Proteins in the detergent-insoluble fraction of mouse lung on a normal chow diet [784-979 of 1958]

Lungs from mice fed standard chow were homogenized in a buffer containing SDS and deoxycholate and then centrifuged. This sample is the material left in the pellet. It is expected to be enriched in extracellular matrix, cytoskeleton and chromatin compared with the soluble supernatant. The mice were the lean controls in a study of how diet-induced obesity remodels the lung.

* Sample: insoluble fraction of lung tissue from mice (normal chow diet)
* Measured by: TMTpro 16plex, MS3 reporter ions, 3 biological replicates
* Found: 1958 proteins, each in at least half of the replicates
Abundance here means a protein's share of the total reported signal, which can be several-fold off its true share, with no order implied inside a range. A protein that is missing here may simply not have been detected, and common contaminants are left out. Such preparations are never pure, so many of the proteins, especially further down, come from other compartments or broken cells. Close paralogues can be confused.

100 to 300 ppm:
Gene name	Description	Known location
Acadvl	Very long-chain specific acyl-CoA dehydrogenase, mitochondrial	mitochondrion
Acot2	Acyl-coenzyme A thioesterase 2, mitochondrial	mitochondrion
Acsf2	Medium-chain acyl-CoA ligase ACSF2, mitochondrial	mitochondrion
Ak2	Adenylate kinase 2, mitochondrial	mitochondrion
Aox3	Aldehyde oxidase 3	cytoplasm
Atic	Bifunctional purine biosynthesis protein ATIC	cytoplasm and cytosol
Atp6v1b2	V-type proton ATPase subunit B, brain isoform	apical cell membrane and melanosome
Atp6v1e1/Atp6v1e2	V-type proton ATPase subunit E 1	apical cell membrane and cytoplasmic vesicle
Cct5	T-complex protein 1 subunit epsilon	cytoplasm and cytoskeleton
Cd200	OX-2 membrane glycoprotein	cell membrane
Cfh	Complement factor H	secreted
Chi3l1	Chitinase-3-like protein 1	secreted and extracellular space
Clta	Clathrin light chain A	cytoplasmic vesicle membrane and membrane
Cnpy2	Protein canopy homolog 2	endoplasmic reticulum
Copa	Coatomer subunit alpha	cytoplasm and Golgi
Cpne1	Copine-1	nucleus and cytoplasm
Cpne3	Copine-3	nucleus and cytoplasm
Ddah1	N(G),N(G)-dimethylarginine dimethylaminohydrolase 1	
Dhx9	ATP-dependent RNA helicase A	nucleus and nucleoplasm
Diaph1	Protein diaphanous homolog 1	cell membrane and cell projection
Dpysl3	Dihydropyrimidinase-related protein 3	cytoplasm and cell projection
Dynlrb1	Dynein light chain roadblock-type 1	cytoplasm and cytoskeleton
Epb41l5	Band 4.1-like protein 5	cytoplasm and cell junction
F2	Prothrombin	
Fkbp1a	Peptidyl-prolyl cis-trans isomerase FKBP1A	cytoplasm and cytosol
Fus	RNA-binding protein FUS	nucleus
Gpd2	Glycerol-3-phosphate dehydrogenase, mitochondrial	mitochondrion
Gsta4	Glutathione S-transferase A4	cytoplasm
Gstk1	Glutathione S-transferase kappa 1	mitochondrion
Gypc/Cntnap2	Glycophorin-C	cell membrane
Hdgfl3	Hepatoma-derived growth factor-related protein 3	nucleus
Hnrnpdl	Heterogeneous nuclear ribonucleoprotein D-like	nucleus and cytoplasm
Hsbp1	Heat shock factor-binding protein 1	nucleus
Ipo5	Importin-5	cytoplasm and nucleus
Mapk1	Mitogen-activated protein kinase 1	cytoplasm and cytoskeleton
Mecp2	Methyl-CpG-binding protein 2	nucleus
Myo6	Unconventional myosin-VI	Golgi and nucleus
Nap1l4	Nucleosome assembly protein 1-like 4	nucleus and cytoplasm
Nckap1	Nck-associated protein 1	cell membrane and cell projection
Ndufs3	NADH dehydrogenase [ubiquinone] iron-sulfur protein 3, mitochondrial	mitochondrion
Ndufv2	NADH dehydrogenase [ubiquinone] flavoprotein 2, mitochondrial	mitochondrion
Nedd4	E3 ubiquitin-protein ligase NEDD4	cytoplasm and nucleus
Niban1	Protein Niban 1	cytoplasm and membrane
Plxdc2	Plexin domain-containing protein 2	membrane
Ppp1cb	Serine/threonine-protein phosphatase PP1-beta catalytic subunit	cytoplasm and nucleus
Ppp3r1	Calcineurin subunit B type 1	cytoplasm and cytosol
Psma6	Proteasome subunit alpha type-6	cytoplasm and nucleus
Psmd4	26S proteasome non-ATPase regulatory subunit 4	
Ptgis	Prostacyclin synthase	endoplasmic reticulum
Pura	Transcriptional activator protein Pur-alpha	nucleus
Rab35	Ras-related protein Rab-35	cell membrane and membrane
Rad23b	UV excision repair protein RAD23 homolog B	nucleus and cytoplasm
Rcn2	Reticulocalbin-2	endoplasmic reticulum
Rpl12	Large ribosomal subunit protein uL11	cytoplasm
Rpl36a	Large ribosomal subunit protein eL42	cytoplasm
Sdhb	Succinate dehydrogenase [ubiquinone] iron-sulfur subunit, mitochondrial	mitochondrion
Septin4	Septin-4	cytoplasm and cell projection
Sfxn3	Sideroflexin-3	mitochondrion
Skp1	S-phase kinase-associated protein 1	
Slc6a14	Sodium- and chloride-dependent neutral and basic amino acid transporter B(0+)	membrane and apical cell membrane
Snd1	Staphylococcal nuclease domain-containing protein 1	cytoplasm and nucleus
Sntb2	Beta-2-syntrophin	membrane and cytoplasmic vesicle
Snx6	Sorting nexin-6	early endosome membrane and cytoplasmic vesicle
Sod3	Extracellular superoxide dismutase [Cu-Zn]	secreted and extracellular space
Sub1	Activated RNA polymerase II transcriptional coactivator p15	nucleus
Tars1	Threonine--tRNA ligase 1, cytoplasmic	cytoplasm
Tmed4	Transmembrane emp24 domain-containing protein 4	endoplasmic reticulum
Tmem109	Voltage-gated monoatomic cation channel TMEM109	nucleus and endoplasmic reticulum
Top2b	DNA topoisomerase 2-beta	nucleus and nucleolus
Ube2n	Ubiquitin-conjugating enzyme E2 N	nucleus and cytoplasm

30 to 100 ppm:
Gene	Protein name	Known location
Acp1	Low molecular weight phosphotyrosine protein phosphatase	cytoplasm
Acsl5	Long-chain-fatty-acid--CoA ligase 5	mitochondrion and endoplasmic reticulum
Actr1a	Alpha-centractin	cytoplasm and cytoskeleton
Add1	Alpha-adducin	cytoplasm and cytoskeleton
Add3	Gamma-adducin	cytoplasm and cytoskeleton
Adh5	Alcohol dehydrogenase class-3	cytoplasm
Agrn	Agrin	synapse and cell membrane
Aifm1	Apoptosis-inducing factor 1, mitochondrial	mitochondrion and cytoplasm
Aldh7a1	Alpha-aminoadipic semialdehyde dehydrogenase	cytoplasm and cytosol
Anpep	Aminopeptidase N	cell membrane
Ap2a1	AP-2 complex subunit alpha-1	cell membrane and membrane
Ap2m1	AP-2 complex subunit mu	cell membrane and membrane
Arf6	ADP-ribosylation factor 6	cytoplasm and cytosol
Atp1b1	Sodium/potassium-transporting ATPase subunit beta-1	cell membrane and apical cell membrane
Atp5if1	ATPase inhibitor, mitochondrial	mitochondrion
Banf1	Barrier-to-autointegration factor	nucleus and chromosome
Blmh	Bleomycin hydrolase	cytoplasm and cytoplasmic granule
Bphl	Serine hydrolase BPHL	mitochondrion
C1qbp	Complement component 1 Q subcomponent-binding protein, mitochondrial	mitochondrion and nucleus
C4b	Complement C4-B	secreted and cell surface
C5	Complement C5	secreted and target cell membrane
Calcrl	Calcitonin gene-related peptide type 1 receptor	cell membrane
Carhsp1	Calcium-regulated heat stable protein 1	cytoplasm and p-body
Cast	Calpastatin	
Cdh1	Cadherin-1	cell junction and adherens junction
Clic3	Chloride intracellular channel protein 3	nucleus and membrane
Copg1	Coatomer subunit gamma-1	cytoplasm and cytosol
Coro1b	Coronin-1B	cytoplasm and cytoskeleton
Crk	Adapter molecule crk	cytoplasm and cell membrane
Dpt	Dermatopontin	secreted and extracellular space
Ech1	Delta(3,5)-Delta(2,4)-dienoyl-CoA isomerase, mitochondrial	mitochondrion and peroxisome
Eif1/Eif1b	Eukaryotic translation initiation factor 1	cytoplasm
Eif3e	Eukaryotic translation initiation factor 3 subunit E	cytoplasm and nucleus
Eif3j1/Eif3j2	Eukaryotic translation initiation factor 3 subunit J-A	cytoplasm
Eif3m	Eukaryotic translation initiation factor 3 subunit M	cytoplasm
Eps15	Epidermal growth factor receptor substrate 15	cytoplasm and cell membrane
Esd	S-formylglutathione hydrolase	cytoplasm and cytoplasmic vesicle
F11r	Junctional adhesion molecule A	cell junction and tight junction
Fabp4	Fatty acid-binding protein, adipocyte	cytoplasm and nucleus
Fabp5	Fatty acid-binding protein 5	cytoplasm and nucleus
Gclc	Glutamate--cysteine ligase catalytic subunit	
Gda	Guanine deaminase	
Gnas	Guanine nucleotide-binding protein G(s) subunit alpha isoforms XLas	cell membrane and apical cell membrane
Got1	Aspartate aminotransferase, cytoplasmic	cytoplasm
Gpx4	Phospholipid hydroperoxide glutathione peroxidase GPX4	mitochondrion and cytoplasm
Gucy1b1	Guanylate cyclase soluble subunit beta-1	cytoplasm
Hdlbp	Vigilin	cytoplasm and nucleus
Hnrnpr	Heterogeneous nuclear ribonucleoprotein Q	
Icam2	Intercellular adhesion molecule 2	membrane and cell projection
Idh3b	Isocitrate dehydrogenase	
Ighv1-42	Ig heavy chain V region J558	
Itgb2	Integrin beta-2	cell membrane and membrane raft
Itpa	Inosine triphosphate pyrophosphatase	cytoplasm
Kars1	Lysine--tRNA ligase	cytoplasm and cytosol
Lima1	LIM domain and actin-binding protein 1	cytoplasm and cell junction
Lin7c	Protein lin-7 homolog C	cell membrane and basolateral cell membrane
Lrg1	Leucine-rich HEV glycoprotein	
Mapt	Microtubule-associated protein tau	cytoplasm and cytosol
Mbnl1/Mbnl3	Muscleblind-like protein 1	nucleus and cytoplasm
Mpp1	55 kDa erythrocyte membrane protein	cell membrane and cell projection
Mtdh	Protein LYRIC	endoplasmic reticulum and nucleus
Nampt	Nicotinamide phosphoribosyltransferase	nucleus and cytoplasm
Ndufa5	NADH dehydrogenase [ubiquinone] 1 alpha subcomplex subunit 5	mitochondrion
Ndufb10	NADH dehydrogenase [ubiquinone] 1 beta subcomplex subunit 10	mitochondrion
Ndufs2	NADH dehydrogenase [ubiquinone] iron-sulfur protein 2, mitochondrial	mitochondrion
Ndufs4	NADH dehydrogenase [ubiquinone] iron-sulfur protein 4, mitochondrial	mitochondrion
Nes	Nestin	
Nipsnap2	Protein NipSnap homolog 2	mitochondrion and cytoplasm
Npepps	Puromycin-sensitive aminopeptidase	cytoplasm and cytosol
Nras/Hras	GTPase NRas	cell membrane and Golgi
Nrp1	Neuropilin-1	mitochondrion and cell membrane
Nsf	Vesicle-fusing ATPase	cytoplasm
Nucb1	Nucleobindin-1	Golgi and cytoplasm
Pafah1b1	Platelet-activating factor acetylhydrolase IB subunit beta	cytoplasm and cytoskeleton
Pcca	Propionyl-CoA carboxylase alpha chain, mitochondrial	mitochondrion
Pdcd6	Programmed cell death protein 6	endoplasmic reticulum and cytoplasmic vesicle
Pde5a	cGMP-specific 3',5'-cyclic phosphodiesterase	
Pdlim2	PDZ and LIM domain protein 2	cytoplasm and cytoskeleton
Pea15	Astrocytic phosphoprotein PEA-15	cytoplasm
Picalm	Phosphatidylinositol-binding clathrin assembly protein	cell membrane and membrane
Plin3	Perilipin-3	lipid droplet and endosome membrane
Pmm2	Phosphomannomutase 2	cytoplasm
Pnp	Purine nucleoside phosphorylase	cytoplasm
Ppp1r14a	Protein phosphatase 1 regulatory subunit 14A	cytoplasm
Ppp1r7	Protein phosphatase 1 regulatory subunit 7	nucleus
Psma3	Proteasome subunit alpha type-3	cytoplasm and nucleus
Psmb1	Proteasome subunit beta type-1	cytoplasm and nucleus
Psmc2	26S proteasome regulatory subunit 7	cytoplasm
Psmc4	26S proteasome regulatory subunit 6B	cytoplasm and nucleus
Pygm	Glycogen phosphorylase, muscle form	
Qdpr	Dihydropteridine reductase	
Rab1b	Ras-related protein Rab-1B	cytoplasm and membrane
Rab5c	Ras-related protein Rab-5C	cell membrane and early endosome membrane
Ralb	Ras-related protein Ral-B	cell membrane and midbody
Rbm8a	RNA-binding protein 8A	nucleus and cytoplasm
Rhog	Rho-related GTP-binding protein RhoG	cell membrane
Rpl11	Large ribosomal subunit protein uL5	nucleus and nucleolus
Rpl18	Large ribosomal subunit protein eL18	cytoplasm and cytosol
Rpl19	Large ribosomal subunit protein eL19	cytoplasm
Rpl29	Large ribosomal subunit protein eL29	cytoplasm
Rps15	Small ribosomal subunit protein uS19	cytoplasm
Rps7	Small ribosomal subunit protein eS7	cytoplasm and cytoskeleton
S100a1	Protein S100-A1	cytoplasm and sarcoplasmic reticulum
S100g	Protein S100-G	
Samm50	Sorting and assembly machinery component 50 homolog	mitochondrion and cytoplasm
Sar1b	Small COPII coat GTPase SAR1B	endoplasmic reticulum and Golgi
Serpina3n	Serine protease inhibitor A3N	secreted
Serpinb1a	Leukocyte elastase inhibitor A	secreted and cytoplasm
Sh3glb1	Endophilin-B1	cytoplasm and Golgi
Slc25a12	Electrogenic aspartate/glutamate antiporter SLC25A12, mitochondrial	mitochondrion
Slc44a2	Choline transporter-like protein 2	cell membrane and mitochondrion
Slk	STE20-like serine/threonine-protein kinase	cytoplasm
Snrpa	U1 small nuclear ribonucleoprotein A	nucleus
Snx2	Sorting nexin-2	early endosome membrane and cell projection
Sorbs1	Sorbin and SH3 domain-containing protein 1	cell junction and adherens junction
Sumo2	Small ubiquitin-related modifier 2	nucleus and pml body
Tmed9	Transmembrane emp24 domain-containing protein 9	endoplasmic reticulum and Golgi
Tpd52	Tumor protein D52	
Tpd52l2	Tumor protein D54	
Tra2b	Transformer-2 protein homolog beta	nucleus
Trim28	Transcription intermediary factor 1-beta	nucleus
Txndc17	Thioredoxin domain-containing protein 17	cytoplasm
Uggt1	UDP-glucose:glycoprotein glucosyltransferase 1	endoplasmic reticulum
Ugt1a6/Ugt1a9/Ugt2b17/…	UDP-glucuronosyltransferase 1A6	microsome and endoplasmic reticulum
Vapb	Vesicle-associated membrane protein-associated protein B	endoplasmic reticulum
Xpo1	Exportin-1	cytoplasm and nucleus